## Streptococcus pneumoniae BHN418 in stationary phase: nasal metal ion concentrations versus standard defined medium

The serotype 6B carriage isolate BHN418 was grown into stationary phase in a standard chemically defined medium or in one whose metal ion concentrations match human nasal fluid. In the nasal-metal medium, manganese and cobalt are set at the detection limit of the nasal measurements. Both cultures were sampled at the same time point.

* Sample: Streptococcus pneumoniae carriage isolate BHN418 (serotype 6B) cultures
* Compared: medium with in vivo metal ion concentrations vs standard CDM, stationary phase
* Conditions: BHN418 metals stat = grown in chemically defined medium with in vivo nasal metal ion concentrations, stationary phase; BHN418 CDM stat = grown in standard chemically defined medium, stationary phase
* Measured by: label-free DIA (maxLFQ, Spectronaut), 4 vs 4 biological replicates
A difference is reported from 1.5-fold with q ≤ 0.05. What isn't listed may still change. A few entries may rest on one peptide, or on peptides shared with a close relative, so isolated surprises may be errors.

Of 1507 proteins compared, 75 were higher and 80 lower in “BHN418 metals stat” than in “BHN418 CDM stat”.

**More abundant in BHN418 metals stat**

| Id | Name | Fold | Replicates agreeing | q |
| --- | --- | --- | --- | --- |
| BHN100_01918 | Phosphoribosylglycinamide formyltransferase | 160-fold | 4/4 | 0.006 |
| BHN100_00771 | Dihydroorotate dehydrogenase B (NAD(+)), electron transfer subunit | 9.8-fold | 4/4 | 0.02 |
| BHN100_00372 | Manganese import ATP-binding protein ScaC | 8.9-fold | 4/4 | 0.0004 |
| BHN100_00279 | hypothetical protein | 8-fold | 4/4 | 0.0006 |
| BHN100_01891 | hypothetical protein | 7.9-fold | 4/4 | 0.02 |
| BHN418_00116 | hypothetical protein | 7.4-fold | 4/4 | 0.009 |
| BHN100_00374 | Manganese ABC transporter substrate-binding lipoprotein | 6.6-fold | 4/4 | 0.001 |
| BHN100_00938 | Aldehyde-alcohol dehydrogenase | 5.9-fold | 4/4 | 0.003 |
| BHN100_01075 | hypothetical protein | 5.3-fold | 4/4 | 0.007 |
| BHN100_01133 | Secreted 45 kDa protein | 5.3-fold | 4/4 | 0.04 |
| BHN100_02060 | Phosphate-binding protein PstS 2 | 4.6-fold | 4/4 | 0.01 |
| BHN100_00900 | hypothetical protein | 4.5-fold | 4/4 | 0.04 |
| BHN100_01997 | hypothetical protein | 4.3-fold | 4/4 | 0.001 |
| BHN100_01923 | N5-carboxyaminoimidazole ribonucleotide synthase | 4.1-fold | 4/4 | 0.001 |
| BHN100_01916 | Amidophosphoribosyltransferase | 4-fold | 4/4 | 0.0009 |
| BHN100_01922 | N5-carboxyaminoimidazole ribonucleotide mutase | 3.8-fold | 4/4 | 0.0006 |
| BHN100_02092 | Cysteine synthase | 3.8-fold | 4/4 | 0.0005 |
| BHN100_01915 | Phosphoribosylformylglycinamidine synthase | 3.7-fold | 4/4 | 0.0005 |
| BHN100_00770 | Dihydroorotate dehydrogenase B (NAD(+)), catalytic subunit | 3.6-fold | 4/4 | 0.03 |
| BHN100_00123 | Alcohol dehydrogenase 1 | 3.5-fold | 4/4 | 0.007 |
| BHN100_00478 | putative protease YdcP | 3.3-fold | 4/4 | 0.04 |
| BHN100_01914 | Phosphoribosylaminoimidazole-succinocarboxamide synthase | 3.3-fold | 4/4 | 0.003 |
| BHN100_00825 | HTH-type transcriptional regulator AdhR | 3.1-fold | 4/4 | 0.004 |
| BHN100_01058 | Autolysin | 3.1-fold | 4/4 | 0.02 |
| BHN100_01917 | Phosphoribosylformylglycinamidine cyclo-ligase | 3-fold | 4/4 | 0.0006 |
| BHN100_01883 | hypothetical protein | 3-fold | 4/4 | 0.02 |
| BHN100_02063 | Phosphate import ATP-binding protein PstB 3 | 2.9-fold | 4/4 | 0.001 |
| BHN100_02064 | Phosphate-specific transport system accessory protein PhoU | 2.9-fold | 4/4 | 0.03 |
| BHN100_00503 | Carbamoyl-phosphate synthase large chain | 2.9-fold | 4/4 | 0.01 |
| BHN100_01920 | Bifunctional purine biosynthesis protein PurH | 2.8-fold | 4/4 | 0.001 |
| BHN100_01851 | H(+)/Cl(-) exchange transporter ClcA | 2.8-fold | 4/4 | 0.04 |
| BHN100_00972 | Ferredoxin--NAD(P)(+) reductase (naphthalene dioxygenase/salicylate 5-hydroxylase ferredoxin-specific) | 2.7-fold | 4/4 | 0.004 |
| BHN100_00261 | L-cystine-binding protein TcyJ | 2.7-fold | 4/4 | 0.01 |
| BHN100_00817 | hypothetical protein | 2.6-fold | 4/4 | 0.04 |
| BHN418_00817 | hypothetical protein | 2.6-fold | 4/4 | 0.02 |
| BHN418_01656 | DNA protection during starvation protein | 2.6-fold | 4/4 | 0.01 |
| BHN100_01925 | Adenylosuccinate lyase | 2.5-fold | 4/4 | 0.001 |
| BHN100_00755 | tRNA 5-hydroxyuridine methyltransferase | 2.5-fold | 4/4 | 0.02 |
| BHN100_01921 | Phosphoribosylamine--glycine ligase | 2.4-fold | 4/4 | 0.002 |
| BHN100_01935 | Catechol-2,3-dioxygenase | 2.4-fold | 4/4 | 0.02 |
| BHN100_01281 | Small ribosomal subunit biogenesis GTPase RsgA | 2.4-fold | 4/4 | 0.02 |
| BHN100_00826 | Alcohol dehydrogenase | 2.2-fold | 4/4 | 0.001 |
| BHN100_01481 | hypothetical protein | 2.2-fold | 4/4 | 0.02 |
| BHN100_01238 | High-affinity zinc uptake system ATP-binding protein ZnuC | 2.2-fold | 4/4 | 0.02 |
| BHN100_00535 | Ribose-phosphate pyrophosphokinase | 2.2-fold | 4/4 | 0.002 |
| BHN100_00505 | Aspartate carbamoyltransferase | 2.1-fold | 4/4 | 0.004 |
| BHN100_01560 | Transcription termination/antitermination protein NusG | 2.1-fold | 4/4 | 0.001 |
| BHN100_01048 | Dihydroxy-acid dehydratase | 2-fold | 4/4 | 0.006 |
| BHN100_00909 | N-acetylgalactosamine-6-phosphate deacetylase | 2-fold | 4/4 | 0.03 |
| BHN100_00960 | putative ATP-dependent Clp protease ATP-binding subunit | 2-fold | 4/4 | 0.03 |
| BHN100_00910 | Alcohol dehydrogenase | 2-fold | 4/4 | 0.04 |
| BHN100_00084 | hypothetical protein | 2-fold | 4/4 | 0.007 |
| BHN100_01107 | Serine protease Do-like HtrA | 1.9-fold | 4/4 | 0.03 |
| BHN100_00504 | Carbamoyl-phosphate synthase small chain | 1.9-fold | 4/4 | 0.04 |
| BHN100_00653 | CTP synthase | 1.8-fold | 4/4 | 0.01 |
| BHN100_01596 | Adenylosuccinate synthetase | 1.8-fold | 4/4 | 0.001 |
| BHN100_01106 | Stage 0 sporulation protein J | 1.8-fold | 4/4 | 0.02 |
| BHN100_01283 | Thiamine pyrophosphokinase | 1.8-fold | 4/4 | 0.03 |
| BHN100_00337 | hypothetical protein | 1.8-fold | 4/4 | 0.01 |
| BHN100_01728 | Type-1 restriction enzyme R protein | 1.8-fold | 4/4 | 0.05 |
| BHN100_02087 | Cyclic-di-AMP phosphodiesterase GdpP | 1.8-fold | 4/4 | 0.02 |
| BHN100_00820 | Choline transport ATP-binding protein OpuBA | 1.8-fold | 4/4 | 0.02 |
| BHN100_00121 | Guanine/hypoxanthine permease PbuO | 1.8-fold | 4/4 | 0.03 |
| BHN100_00391 | UDP-N-acetylmuramoyl-tripeptide--D-alanyl-D-alanine ligase | 1.8-fold | 4/4 | 0.04 |
| BHN100_00976 | hypothetical protein | 1.7-fold | 4/4 | 0.04 |
| BHN100_00150 | DNA protection during starvation protein | 1.7-fold | 4/4 | 0.04 |
| BHN100_00149 | hypothetical protein | 1.7-fold | 4/4 | 0.03 |
| BHN100_01766 | GMP reductase | 1.7-fold | 4/4 | 0.02 |
| BHN100_02032 | L-threonine dehydratase biosynthetic IlvA | 1.6-fold | 4/4 | 0.02 |
| BHN100_01948 | tRNA-specific 2-thiouridylase MnmA | 1.6-fold | 4/4 | 0.02 |
| BHN100_01291 | Putative TrmH family tRNA/rRNA methyltransferase | 1.6-fold | 4/4 | 0.03 |
| BHN100_01795 | Tagatose 1,6-diphosphate aldolase | 1.6-fold | 4/4 | 0.04 |
| BHN100_00999 | Xaa-Pro dipeptidase | 1.5-fold | 4/4 | 0.04 |
| BHN100_00112 | hypothetical protein | 1.5-fold | 4/4 | 0.03 |
| BHN100_01558 | Penicillin-binding protein 1F | 1.5-fold | 4/4 | 0.03 |

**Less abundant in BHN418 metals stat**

| Gene or accession | Protein | Fold | Replicates agreeing | q |
| --- | --- | --- | --- | --- |
| BHN100_00923 | Membrane protein insertase MisCA | 36-fold | 4/4 | 0.01 |
| BHN100_00097 | putative siderophore transport system ATP-binding protein YusV | 8.1-fold | 4/4 | 0.005 |
| BHN100_00954 | hypothetical protein | 4.9-fold | 4/4 | 0.0004 |
| BHN100_00941 | Lichenan permease IIC component | 4.6-fold | 4/4 | 0.02 |
| BHN100_00811 | Petrobactin-binding protein YclQ | 4.1-fold | 4/4 | 0.0005 |
| BHN100_00685 | L-cystine transport system permease protein YecS | 3.7-fold | 4/4 | 0.009 |
| BHN100_00942 | 6-phospho-beta-glucosidase GmuD | 3.4-fold | 4/4 | 0.003 |
| BHN418_02012 | hypothetical protein | 3.2-fold | 4/4 | 0.002 |
| BHN100_01009 | 2-methoxy-6-polyprenyl-1,4-benzoquinol methylase, mitochondrial | 3.1-fold | 4/4 | 0.01 |
| BHN100_00375 | Thiol peroxidase | 3-fold | 4/4 | 0.007 |
| BHN100_00872 | Formylglycine-generating enzyme | 2.8-fold | 4/4 | 0.007 |
| BHN100_00686 | Glutamine transport ATP-binding protein GlnQ | 2.8-fold | 4/4 | 0.002 |
| BHN100_00758 | putative S-adenosyl-L-methionine-dependent methyltransferase TehB | 2.7-fold | 4/4 | 0.0004 |
| BHN100_01656 | Aminopyrimidine aminohydrolase | 2.6-fold | 4/4 | 0.01 |
| BHN100_00250 | Aminopyrimidine aminohydrolase | 2.5-fold | 4/4 | 0.008 |
| BHN100_02070 | 5-formyltetrahydrofolate cyclo-ligase | 2.5-fold | 4/4 | 0.02 |
| BHN100_01709 | FeS cluster assembly protein SufB | 2.5-fold | 4/4 | 0.01 |
| BHN100_00251 | Hydroxyethylthiazole kinase | 2.4-fold | 4/4 | 0.009 |
| BHN100_00451 | Phosphate transport system permease protein PstC | 2.4-fold | 4/4 | 0.002 |
| BHN418_01295 | Vitamin B12 import ATP-binding protein BtuD | 2.4-fold | 4/4 | 0.002 |
| BHN100_00446 | Glutamine-binding periplasmic protein | 2.4-fold | 4/4 | 0.009 |
| BHN100_01649 | hypothetical protein | 2.4-fold | 4/4 | 0.02 |
| BHN100_01402 | Methionyl-tRNA formyltransferase | 2.3-fold | 4/4 | 0.0005 |
| BHN100_01815 | NADP-dependent glyceraldehyde-3-phosphate dehydrogenase | 2.3-fold | 4/4 | 0.0006 |
| BHN100_01854 | Dihydrolipoyl dehydrogenase | 2.2-fold | 4/4 | 0.02 |
| BHN100_00410 | 5-methylthioadenosine/S-adenosylhomocysteine deaminase | 2.2-fold | 4/4 | 0.001 |
| BHN100_00687 | Arginine-binding extracellular protein ArtP | 2.2-fold | 4/4 | 0.004 |
| BHN100_00418 | hypothetical protein | 2.2-fold | 4/4 | 0.01 |
| BHN100_01999 | Serine--tRNA ligase | 2.1-fold | 4/4 | 0.002 |
| BHN100_01712 | hypothetical protein | 2.1-fold | 4/4 | 0.008 |
| BHN100_01146 | Polyamine aminopropyltransferase | 2.1-fold | 4/4 | 0.02 |
| BHN100_00422 | Regulatory protein MsrR | 2.1-fold | 4/4 | 0.001 |
| BHN100_01367 | Phospho-2-dehydro-3-deoxyheptonate aldolase, Tyr-sensitive | 2.1-fold | 4/4 | 0.001 |
| BHN100_02054 | hypothetical protein | 2.1-fold | 4/4 | 0.02 |
| BHN100_01368 | Phospho-2-dehydro-3-deoxyheptonate aldolase, Phe-sensitive | 2.1-fold | 4/4 | 0.001 |
| BHN100_01660 | Hydroxymethylpyrimidine/phosphomethylpyrimidine kinase | 2.1-fold | 4/4 | 0.04 |
| BHN100_01031 | putative ABC transporter ATP-binding protein | 2-fold | 4/4 | 0.005 |
| BHN100_02002 | Trans-2-decenoyl-[acyl-carrier-protein] isomerase | 2-fold | 4/4 | 0.04 |
| BHN100_01734 | hypothetical protein | 2-fold | 4/4 | 0.02 |
| BHN100_02071 | N-acetyldiaminopimelate deacetylase | 2-fold | 4/4 | 0.03 |
| BHN100_01675 | DegV domain-containing protein | 2-fold | 4/4 | 0.01 |
| BHN100_02072 | 2,3,4,5-tetrahydropyridine-2,6-dicarboxylate N-acetyltransferase | 2-fold | 4/4 | 0.01 |
| BHN100_01696 | Superoxide dismutase | 2-fold | 4/4 | 0.02 |
| BHN100_01853 | Lipoate-protein ligase LplJ | 2-fold | 4/4 | 0.02 |
| BHN100_00951 | HTH-type transcriptional regulator KdgR | 2-fold | 4/4 | 0.02 |
| BHN100_00772 | Lactoylglutathione lyase | 2-fold | 4/4 | 0.04 |
| BHN100_01187 | Serine hydroxymethyltransferase | 1.9-fold | 4/4 | 0.002 |
| BHN100_00764 | Formamidopyrimidine-DNA glycosylase | 1.9-fold | 4/4 | 0.02 |
| BHN100_00312 | hypothetical protein | 1.9-fold | 4/4 | 0.03 |
| BHN100_01849 | Ribosome biogenesis GTPase A | 1.9-fold | 4/4 | 0.01 |
| BHN100_00238 | Formate acetyltransferase | 1.9-fold | 4/4 | 0.009 |
| BHN100_01376 |  | 1.8-fold | 4/4 | 0.002 |
| BHN100_01855 | Dihydrolipoyllysine-residue acetyltransferase component of pyruvate dehydrogenase complex | 1.8-fold | 4/4 | 0.03 |
| BHN100_00804 | hypothetical protein | 1.8-fold | 4/4 | 0.006 |
| BHN100_01202 | Peptidase T | 1.8-fold | 4/4 | 0.006 |
| BHN100_01163 | Initiation-control protein YabA | 1.7-fold | 4/4 | 0.05 |
| BHN100_01321 | Elongation factor 4 | 1.7-fold | 4/4 | 0.006 |
| BHN100_01708 | putative ABC transporter ATP-binding protein | 1.7-fold | 4/4 | 0.03 |
| BHN100_00871 | Arylsulfatase | 1.7-fold | 4/4 | 0.03 |
| BHN100_00413 | Peptide methionine sulfoxide reductase MsrA/MsrB 1 | 1.7-fold | 4/4 | 0.02 |
| BHN100_00458 | Acid sugar phosphatase | 1.7-fold | 4/4 | 0.02 |
| BHN100_00066 | Pneumolysin | 1.7-fold | 4/4 | 0.02 |
| BHN100_00718 | Regulatory protein MgsR | 1.7-fold | 4/4 | 0.03 |
| BHN100_01856 | 2-oxoisovalerate dehydrogenase subunit beta | 1.7-fold | 4/4 | 0.01 |
| BHN418_01783 | Primosomal protein DnaI | 1.7-fold | 4/4 | 0.02 |
| BHN100_00448 | Phosphate import ATP-binding protein PstB 3 | 1.6-fold | 4/4 | 0.007 |
| BHN418_01214 | hypothetical protein | 1.6-fold | 4/4 | 0.03 |
| BHN100_00428 | Chorismate synthase | 1.6-fold | 4/4 | 0.03 |
| BHN100_00292 | Sodium, potassium, lithium and rubidium/H(+) antiporter | 1.6-fold | 4/4 | 0.03 |
| BHN100_00724 | Peptide deformylase | 1.6-fold | 4/4 | 0.02 |
| BHN100_00145 | Adenine phosphoribosyltransferase | 1.6-fold | 4/4 | 0.009 |
| BHN100_00213 | RNA polymerase sigma factor SigA | 1.6-fold | 4/4 | 0.02 |
| BHN100_01471 | Aminopeptidase YpdF | 1.6-fold | 4/4 | 0.005 |
| BHN100_00812 | Petrobactin import ATP-binding protein YclP | 1.6-fold | 4/4 | 0.03 |
| BHN100_02003 | hypothetical protein | 1.5-fold | 4/4 | 0.03 |
| BHN100_00156 | Nucleotide-binding protein YvcJ | 1.5-fold | 4/4 | 0.009 |
| BHN100_00415 | Homoserine dehydrogenase | 1.5-fold | 4/4 | 0.04 |
| BHN100_00670 | Endolytic murein transglycosylase | 1.5-fold | 4/4 | 0.04 |
| BHN100_00447 | Phosphate-specific transport system accessory protein PhoU | 1.5-fold | 4/4 | 0.03 |
| BHN100_00160 | Cyclic di-AMP synthase CdaA | 1.5-fold | 4/4 | 0.01 |

Enzymes of de novo purine synthesis rise together, including PurN, PurK, PurE, PurF, PurL, PurC and PurM, as do both subunits of dihydroorotate dehydrogenase and the manganese importer components. Part of this pattern resembles exponential-phase cells. Growth differences between the media may therefore contribute alongside the direct effect of metal availability.